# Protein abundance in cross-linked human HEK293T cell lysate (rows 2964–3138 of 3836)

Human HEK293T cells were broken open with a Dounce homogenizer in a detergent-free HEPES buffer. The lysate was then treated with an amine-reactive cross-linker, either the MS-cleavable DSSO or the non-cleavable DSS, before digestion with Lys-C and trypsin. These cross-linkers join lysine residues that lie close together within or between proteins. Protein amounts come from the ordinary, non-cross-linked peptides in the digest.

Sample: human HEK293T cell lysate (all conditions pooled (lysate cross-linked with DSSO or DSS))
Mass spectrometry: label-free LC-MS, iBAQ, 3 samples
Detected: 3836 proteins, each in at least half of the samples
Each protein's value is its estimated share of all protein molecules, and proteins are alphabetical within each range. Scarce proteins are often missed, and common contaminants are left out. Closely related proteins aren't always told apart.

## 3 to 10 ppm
Aladin (AAAS)
3-ketoacyl-CoA thiolase, peroxisomal (ACAA1)
Beta-adducin (ADD2)
ATPase family gene 2 protein homolog B (AFG2B)
RAC-alpha serine/threonine-protein kinase (AKT1)
Aldehyde dehydrogenase, mitochondrial (ALDH2)
Aldehyde dehydrogenase family 3 member A2 (ALDH3A2)
DNA oxidative demethylase ALKBH2 (ALKBH2)
tRNA (carboxymethyluridine(34)-5-O)-methyltransferase ALKBH8 (ALKBH8)
Apolipoprotein L2 (APOL2)
Rho guanine nucleotide exchange factor 18 (ARHGEF18)
Activating transcription factor 7-interacting protein 1 (ATF7IP)
Plasma membrane calcium-transporting ATPase 1 (ATP2B1)
Ribosome biogenesis protein BMS1 homolog (BMS1)
BRCA1-associated protein (BRAP)
Bromodomain-containing protein 2 (BRD2)
Splicing factor Cactin (CACTIN)
Caspase-2 (CASP2)
Coiled-coil domain-containing protein 85B (CCDC85B)
Cyclin-K (CCNK)
Vacuolar fusion protein CCZ1 homolog (CCZ1/CCZ1B)
Centromere protein K (CENPK)
Centromere protein M (CENPM)
Centrosomal protein of 97 kDa (CEP97)
Choline kinase alpha (CHKA)
Calcineurin B homologous protein 1 (CHP1)
Gamma-crystallin D (CRYGD)
Cleavage stimulation factor subunit 2 tau variant (CSTF2T)
Disks large homolog 3 (DLG3)
DnaJ homolog subfamily C member 13 (DNAJC13)
2-(3-amino-3-carboxypropyl)histidine synthase subunit 1 (DPH1)
Sister chromatid cohesion protein DCC1 (DSCC1)
RNA/RNP complex-1-interacting phosphatase (DUSP11)
Decapping and exoribonuclease protein (DXO)
Protein ECT2 (ECT2)
Erythroid differentiation-related factor 1 (EDRF1)
Fanconi anemia core complex-associated protein 100 (FAAP100)
Protein FAM117B (FAM117B)
Protein FAM83D (FAM83D)
FAD synthase (FLAD1)
Filamin-C (FLNC)
Folylpolyglutamate synthase, mitochondrial (FPGS)
GRIP and coiled-coil domain-containing protein 2 (GCC2)
PDZ domain-containing protein GIPC3 (GIPC3)
Golgin subfamily A member 2 (GOLGA2)
G protein-coupled receptor kinase 6 (GRK6)
2-hydroxyacyl-CoA lyase 1 (HACL1)
Trifunctional enzyme subunit alpha, mitochondrial (HADHA)
HAUS augmin-like complex subunit 5 (HAUS5)
Protein deacetylase HDAC6 (HDAC6)
Histone deacetylase 8 (HDAC8)
HEAT repeat-containing protein 6 (HEATR6)
3-hydroxyisobutyrate dehydrogenase, mitochondrial (HIBADH)
Putative heat shock protein HSP 90-alpha A4 (HSP90AA4P)
Integrator complex subunit 11 (INTS11)
Inositol 1,4,5-trisphosphate-gated calcium channel ITPR2 (ITPR2)
Junction plakoglobin (JUP)
Katanin p80 WD40 repeat-containing subunit B1 (KATNB1)
BTB/POZ domain-containing protein KCTD5 (KCTD5)
Kinesin-like protein KIF17 (KIF17)
Kinesin-like protein KIF2C (KIF2C)
Kelch-like protein 11 (KLHL11)
DISP complex protein LRCH3 (LRCH3)
Leucine-rich repeat-containing protein 20 (LRRC20)
Lanosterol synthase (LSS)
E3 ubiquitin-protein ligase listerin (LTN1)
Multiple inositol polyphosphate phosphatase 1 (MINPP1)
Small ribosomal subunit protein mS22 (MRPS22)
Methylenetetrahydrofolate reductase (NADPH) (MTHFR)
Unconventional myosin-Ie (MYO1E)
Unconventional myosin-Ig (MYO1G)
Nuclear factor NF-kappa-B p100 subunit (NFKB2)
Nucleolar protein 11 (NOL11)
Kinetochore-associated protein NSL1 homolog (NSL1)
Nuclear pore complex protein Nup153 (NUP153)
ADP-ribose glycohydrolase OARD1 (OARD1)
Oxidation resistance protein 1 (OXR1)
Pyruvate dehydrogenase E1 component subunit alpha, somatic form, mitochondrial (PDHA1)
Sister chromatid cohesion protein PDS5 homolog B (PDS5B)
Geranylgeranyl transferase type-1 subunit beta (PGGT1B)
Phosphorylase b kinase regulatory subunit beta (PHKB)
Protein O-glucosyltransferase 3 (POGLUT3)
DNA-directed RNA polymerase I subunit RPA43 (POLR1F)
Protein regulator of cytokinesis 1 (PRC1)
Protein arginine N-methyltransferase 9 (PRMT9)
Polypyrimidine tract-binding protein 2 (PTBP2)
Phosphatidylinositol 3,4,5-trisphosphate 3-phosphatase and dual-specificity protein phosphatase PTEN (PTEN)
Prostaglandin reductase 2 (PTGR2)
Tyrosine-protein phosphatase non-receptor type 1 (PTPN1)
Pumilio homolog 2 (PUM2)
RalA-binding protein 1 (RALBP1)
Ras-related protein Rap-2c (RAP2C)
Retinoblastoma-binding protein 5 (RBBP5)
RNA-binding protein 15 (RBM15)
ATP-dependent DNA helicase Q4 (RECQL4)
Regulatory-associated protein of mTOR (RPTOR)
Lysine-specific demethylase RSBN1L (RSBN1L)
Phosphatidylinositol-3-phosphatase SAC1 (SACM1L)
Myotubularin-related protein 5 (SBF1)
SH3 domain-binding protein 1 (SH3BP1)
Paired amphipathic helix protein Sin3a (SIN3A)
NAD-dependent protein deacetylase sirtuin-2 (SIRT2)
Surfeit locus protein 6 (SURF6)
Testis-expressed protein 10 (TEX10)
tRNA (guanine(10)-N(2))-methyltransferase TRMT11 (TRMT11)
CCA tRNA nucleotidyltransferase 1, mitochondrial (TRNT1)
tRNA-splicing endonuclease subunit Sen2 (TSEN2)
E3 ubiquitin-protein ligase UBR1 (UBR1)
Ubiquitin carboxyl-terminal hydrolase 28 (USP28)
U3 small nucleolar RNA-associated protein 14 homolog A (UTP14A)
Deubiquitinating protein VCPIP1 (VCPIP1)
Syndetin (VPS50)
5'-3' exoribonuclease 1 (XRN1)
Protein zyg-11 homolog B (ZYG11B)

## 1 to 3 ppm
Medium-chain specific acyl-CoA dehydrogenase, mitochondrial (ACADM)
ADP-dependent glucokinase (ADPGK)
Ankyrin repeat and SAM domain-containing protein 1A (ANKS1A)
Brefeldin A-inhibited guanine nucleotide-exchange protein 1 (ARFGEF1)
Atlastin-2 (ATL2)
TATA-binding protein-associated factor 172 (BTAF1)
Cell adhesion molecule 1 (CADM1)
Calmodulin-regulated spectrin-associated protein 3 (CAMSAP3)
Calpain-7 (CAPN7)
Caspase-8 (CASP8)
Dual specificity protein kinase CLK2 (CLK2)
ATP-dependent RNA helicase DHX8 (DHX8)
Cytoplasmic dynein 2 light intermediate chain 1 (DYNC2LI1)
ER membrane protein complex subunit 1 (EMC1)
Band 4.1-like protein 3 (EPB41L3)
Extended synaptotagmin-2 (ESYT2)
F-box only protein 42 (FBXO42)
ARF GTPase-activating protein GIT1 (GIT1)
Guanine nucleotide-binding protein G(o) subunit alpha (GNAO1)
G2 and S phase-expressed protein 1 (GTSE1)
Inositol polyphosphate-4-phosphatase type I A (INPP4A)
Integrator complex subunit 9 (INTS9)
Uncharacterized protein KIAA0930 (KIAA0930)
MAP7 domain-containing protein 3 (MAP7D3)
N(6)-adenosine-methyltransferase non-catalytic subunit METTL14 (METTL14)
N-alpha-acetyltransferase 16, NatA auxiliary subunit (NAA16)
NAD kinase (NADK)
NOP protein chaperone 1 (NOPCHAP1)
Nucleoporin NUP188 (NUP188)
Origin recognition complex subunit 2 (ORC2)
OTU domain-containing protein 7B (OTUD7B)
Pantothenate kinase 2, mitochondrial (PANK2)
Glucose 1,6-bisphosphate synthase (PGM2L1)
Protein phosphatase 1E (PPM1E)
Proline and serine-rich protein 3 (PROSER3)
Protein prenyltransferase alpha subunit repeat-containing protein 1 (PTAR1)
RNA-binding protein 12B (RBM12B)
RNA-binding motif protein, X-linked 2 (RBMX2)
Reticulophagy regulator 3 (RETREG3)
Receptor-interacting serine/threonine-protein kinase 2 (RIPK2)
Ribosomal protein S6 kinase alpha-5 (RPS6KA5)
SR-related and CTD-associated factor 8 (SCAF8)
Sideroflexin-1 (SFXN1)
SH2B adapter protein 1 (SH2B1)
Protein SHQ1 homolog (SHQ1)
Serine/threonine-protein kinase SIK3 (SIK3)
Histone-lysine N-methyltransferase SMYD3 (SMYD3)
Splicing regulatory glutamine/lysine-rich protein 1 (SREK1)
Stomatin-like protein 2, mitochondrial (STOML2)
Syntaxin-4 (STX4)
tRNA (32-2'-O)-methyltransferase regulator THADA (THADA)
tRNA selenocysteine 1-associated protein 1 (TRNAU1AP)
Dual specificity protein kinase TTK (TTK)
Gamma-tubulin complex component 6 (TUBGCP6)
Upstream-binding protein 1 (UBP1)
Uridine phosphorylase 1 (UPP1)
Vacuolar protein sorting-associated protein 53 homolog (VPS53)
WD repeat, SAM and U-box domain-containing protein 1 (WDSUB1)
Serine/threonine-protein kinase WNK2 (WNK2)
Zinc finger protein 277 (ZNF277)
Zinc finger protein 830 (ZNF830)